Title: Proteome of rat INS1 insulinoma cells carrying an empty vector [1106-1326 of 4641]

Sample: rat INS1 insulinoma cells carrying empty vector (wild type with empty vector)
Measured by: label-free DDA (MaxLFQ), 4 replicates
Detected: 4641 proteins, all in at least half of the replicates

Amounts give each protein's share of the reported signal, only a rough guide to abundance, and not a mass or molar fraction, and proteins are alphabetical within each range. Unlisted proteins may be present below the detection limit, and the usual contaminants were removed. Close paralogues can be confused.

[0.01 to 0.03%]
gene	description
Aarsd1	Alanyl-tRNA editing protein Aarsd1
Adh5	Alcohol dehydrogenase class-3
Afg2a	AFG2 AAA ATPase homolog A
Aip	AH receptor-interacting protein
Ankfy1	Rabankyrin-5
Ap3b1	AP-3 complex subunit beta
Arfgef2	Brefeldin A-inhibited guanine nucleotide-exchange protein 2
Arl8a	ADP-ribosylation factor like GTPase 8A
Arpc3	Actin-related protein 2/3 complex subunit 3
Arsb	Arylsulfatase B
Atad1	Outer mitochondrial transmembrane helix translocase
Atp5f1e	ATP synthase F(1) complex subunit epsilon, mitochondrial
Atp5mk	ATP synthase F(0) complex subunit k, mitochondrial
Cand2	Cullin-associated NEDD8-dissociated protein 2
Capza2	F-actin-capping protein subunit alpha-2
Cars1	Cysteine--tRNA ligase, cytoplasmic
Ccar1	Cell division cycle and apoptosis regulator protein 1
Chchd3	Coiled-coil-helix-coiled-coil-helix domain containing 3
Chmp4b	Charged multivesicular body protein 4B
Clta	Clathrin light chain A
Cope	Coatomer subunit epsilon
Cpd	Carboxypeptidase D
Cstb	Cystatin-B
Cstf2	Cleavage stimulation factor subunit 2
Ctnnbl1	Beta-catenin-like protein 1
Dazap1	DAZ-associated protein 1
Dbnl	Drebrin-like protein
Dhfr	Dihydrofolate reductase
Dlat	Dihydrolipoyllysine-residue acetyltransferase component of pyruvate dehydrogenase complex, mitochondrial
Dnajc7	DnaJ homolog subfamily C member 7
Dynlrb1	Dynein light chain roadblock-type 1
Ebna1bp2	EBNA1 binding protein 2
Echdc1	Ethylmalonyl-CoA decarboxylase
Elp1	Elongator complex protein 1
Eps15l1	Epidermal growth factor receptor substrate 15-like 1
Etfdh	Electron transfer flavoprotein-ubiquinone oxidoreductase, mitochondrial
F11r	Junctional adhesion molecule A
Faf2	FAS-associated factor 2
G3bp2	Ras GTPase-activating protein-binding protein 2
Gipc2	PDZ domain-containing protein GIPC2
Gripap1	GRIP1-associated protein 1
Grsf1	G-rich sequence factor 1
Gstm7	Glutathione S-transferase Mu 7
Guk1	Guanylate kinase
Hnrnph3	Heterogeneous nuclear ribonucleoprotein H3
Hsd17b10	3-hydroxyacyl-CoA dehydrogenase type-2
Huwe1	HECT, UBA and WWE domain containing E3 ubiquitin protein ligase 1
Kif1a	Kinesin-like protein KIF1A
Kif4a	Kinesin-like protein
Ktn1	Kinectin 1
Lamp2	Lysosome-associated membrane glycoprotein 2
Letm1	Mitochondrial proton/calcium exchanger protein
LOC683884	Acyl carrier protein
Lonp2	Lon protease homolog 2, peroxisomal
M6pr	Cation-dependent mannose-6-phosphate receptor
Manf	Mesencephalic astrocyte-derived neurotrophic factor
Map1a	Microtubule-associated protein 1A
Mesd	LRP chaperone MESD
Mia3	MIA SH3 domain ER export factor 3
Mlxipl	Carbohydrate-responsive element-binding protein
Msi1	RNA-binding protein Musashi homolog 1
Napa	Alpha-soluble NSF attachment protein
Ndufa9	NADH dehydrogenase [ubiquinone] 1 alpha subcomplex subunit 9, mitochondrial
Nedd4	E3 ubiquitin-protein ligase NEDD4
Nmral1	NmrA-like family domain-containing protein 1
Nmt1	Glycylpeptide N-tetradecanoyltransferase 1
Nmt2	Glycylpeptide N-tetradecanoyltransferase
Nptn	Neuroplastin
Nup210	Nuclear pore membrane glycoprotein 210
Oga	Protein O-GlcNAcase
Ogt	UDP-N-acetylglucosamine--peptide N-acetylglucosaminyltransferase 110 kDa subunit
Pacsin2	Protein kinase C and casein kinase substrate in neurons 2 protein
Papss1	Bifunctional 3'-phosphoadenosine 5'-phosphosulfate synthase 1
Pcyox1	Prenylcysteine oxidase 1
Pdha1	Pyruvate dehydrogenase E1 component subunit alpha, somatic form, mitochondrial
Pfdn2	Prefoldin subunit 2
Pfdn5	Prefoldin subunit 5
Pfn2	Profilin-2
Phyhipl	Phytanoyl-CoA hydroxylase-interacting protein-like
Plrg1	Pleiotropic regulator 1
Pnn	Pinin
Polr2b	DNA-directed RNA polymerase
Ppp3ca	Protein phosphatase 3 catalytic subunit alpha
Prrc2a	Protein PRRC2A
Psmb7	Proteasome subunit beta type-7
Pycr3	Pyrroline-5-carboxylate reductase 3
Ranbp3	RAN binding protein 3
Rap1gap2	RAP1 GTPase activating protein 2
Rbm17	Splicing factor 45
Reep5	Receptor expression-enhancing protein 5
Rnps1	RNA-binding protein with serine-rich domain 1
RT1-A1	RT1 class I histocompatibility antigen, AA alpha chain
Rtn4	Reticulon-4
Samm50	Sorting and assembly machinery component 50 homolog
Sdcbp	Syntenin-1
Sec13	Protein SEC13 homolog
Sephs1	Selenide, water dikinase 1
Smc4	Structural maintenance of chromosomes protein
Snrnp40	U5 small nuclear ribonucleoprotein 40 kDa protein
Snx3	Sorting nexin-3
Sord	Sorbitol dehydrogenase
Spr	Sepiapterin reductase
Srp72	Signal recognition particle subunit SRP72
Stard5	StAR-related lipid transfer protein 5
Stx8	Syntaxin-8
Sugt1	Protein SGT1 homolog
Surf1	Surfeit locus protein 1
Synj1	Synaptojanin-1
Synpo2	Synaptopodin-2
Tbcb	Tubulin-folding cofactor B
Thy1	Thy-1 membrane glycoprotein
Tial1	Nucleolysin TIAR
Tmsb10	Thymosin beta-10
Tp53bp1	TP53-binding protein 1
Trim25	E3 ubiquitin/ISG15 ligase TRIM25
Txndc12	Thioredoxin domain-containing protein 12
Txndc17	Thioredoxin domain-containing protein 17
Ube2m	
Ube4b	Ubiquitin conjugation factor E4
Uchl3	Ubiquitin carboxyl-terminal hydrolase isozyme L3
Ufm1	Ubiquitin-fold modifier 1
Vapa	Vesicle-associated membrane protein-associated protein A
Vrk1	Serine/threonine-protein kinase VRK1
Ythdf3	YTH domain-containing family protein

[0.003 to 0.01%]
gene_name	protein_name
Acads	Short-chain specific acyl-CoA dehydrogenase, mitochondrial
Acp1	Low molecular weight phosphotyrosine protein phosphatase
Acss2	Propionate--CoA ligase
Agpat4	1-acyl-sn-glycerol-3-phosphate acyltransferase delta
Akr1c12	Aldo-keto reductase family 1, member C12
Ap2a2	AP-2 complex subunit alpha-2
Bax	Apoptosis regulator BAX
C1h11orf58	Small acidic protein
Capns1	Calpain small subunit 1
Cbr3	Carbonyl reductase [NADPH] 3
Cfdp1	Craniofacial development protein 1
Cherp	Calcium homeostasis endoplasmic reticulum protein
Cisd2	CDGSH iron sulfur domain 2
Cpox	Oxygen-dependent coproporphyrinogen-III oxidase, mitochondrial
Crk	Adapter molecule crk
Cuta	Protein CutA
Ddx23	RNA helicase
Dnajc8	DnaJ homolog subfamily C member 8
Edf1	Endothelial differentiation-related factor 1
Eif3k	Eukaryotic translation initiation factor 3 subunit K
Enpp3	Ectonucleotide pyrophosphatase/phosphodiesterase family member 3
Fn1	Fibronectin
Gclm	Glutamate--cysteine ligase regulatory subunit
Gmfb	Glia maturation factor beta
Gng4	Guanine nucleotide-binding protein subunit gamma
Hexa	Beta-hexosaminidase subunit alpha
Kdm1a	
Kif2a	Kinesin-like protein KIF2A
Larp7	La-related protein 7
Lcp1	Lymphocyte cytosolic protein 1
Lrba	Lipopolysaccharide-responsive and beige-like anchor protein
Lrpap1	Alpha-2-macroglobulin receptor-associated protein
Mapre3	Microtubule-associated protein RP/EB family member 3
Mogs	Mannosyl-oligosaccharide glucosidase
Mpst	3-mercaptopyruvate sulfurtransferase
Msh2	DNA mismatch repair protein Msh2
Naa10	N-terminal amino-acid N(alpha)-acetyltransferase NatA
Naa50	N-alpha-acetyltransferase 50
Ncapd2	Condensin complex subunit 1
Ndufa5	NADH dehydrogenase [ubiquinone] 1 alpha subcomplex subunit 5
Ndufb10	NADH dehydrogenase [ubiquinone] 1 beta subcomplex subunit 10
Ndufv2	NADH dehydrogenase [ubiquinone] flavoprotein 2, mitochondrial
Nop2	Nucleolar protein 1
Nup98	Nuclear pore complex protein Nup98-Nup96
Pafah1b3	Platelet-activating factor acetylhydrolase IB subunit alpha1
Pfkfb2	6-phosphofructo-2-kinase/fructose-2,6-bisphosphatase 2
Pgam5	Serine/threonine-protein phosphatase PGAM5, mitochondrial
Pgp	Glycerol-3-phosphate phosphatase
Phpt1	
Pir	Pirin
Pmpca	Mitochondrial-processing peptidase subunit alpha
Pmpcb	Mitochondrial-processing peptidase subunit beta
Pnp	Purine nucleoside phosphorylase
Polr2a	DNA-directed RNA polymerase
Ppat	Amidophosphoribosyltransferase
Ppp1r1a	Protein phosphatase 1 regulatory subunit 1A
Ppp5c	Serine/threonine-protein phosphatase 5
Prkacb	cAMP-dependent protein kinase catalytic subunit beta
Prpf4	U4/U6 small nuclear ribonucleoprotein Prp4
Prpf6	Pre-mRNA-processing factor 6
Prxl2a	Peroxiredoxin-like 2A
Ptbp3	Polypyrimidine tract binding protein 3
Ptpn1	Tyrosine-protein phosphatase non-receptor type 1
Ptrh2	
Qars1	Glutamine--tRNA ligase
Rap1gds1	Rap1 GTPase-GDP dissociation stimulator 1
Reep6	Receptor expression-enhancing protein 6
Rnmt	mRNA cap guanine-N(7) methyltransferase
Rpl37a	Large ribosomal subunit protein eL43
Rps6ka3	Ribosomal protein S6 kinase
Rrm1	Ribonucleoside-diphosphate reductase
Sacm1l	Phosphatidylinositol-3-phosphatase SAC1
Sardh	Sarcosine dehydrogenase, mitochondrial
Scamp1	Secretory carrier-associated membrane protein 1
Septin2	Septin-2
Septin7	Septin-7
Sgtb	Small glutamine-rich tetratricopeptide repeat-containing protein beta
Slc25a24	Mitochondrial adenyl nucleotide antiporter SLC25A24
Son	Protein SON
Spcs2	Signal peptidase complex subunit 2
Srp54	Signal recognition particle subunit SRP54
Srsf6	Serine/arginine-rich splicing factor 6
Stau1	Double-stranded RNA-binding protein Staufen homolog 1
Tbc1d15	TBC1 domain family, member 15
Tbl1x	
Tnpo3	Transportin 3
Tor1aip1	Torsin-1A-interacting protein 1
Tpd52	Tumor protein D52
Tsfm	Elongation factor Ts, mitochondrial
U2surp	U2 snRNP-associated SURP domain containing
Ubxn4	UBX domain-containing protein 4
Ufd1	Ubiquitin recognition factor in ER-associated degradation protein 1
Usp47	Ubiquitin carboxyl-terminal hydrolase
Vamp3	Vesicle-associated membrane protein 3
Vbp1	
Vwa5a	von Willebrand factor A domain-containing protein 5A
Zwint	Outer kinetochore KNL1 complex subunit ZWINT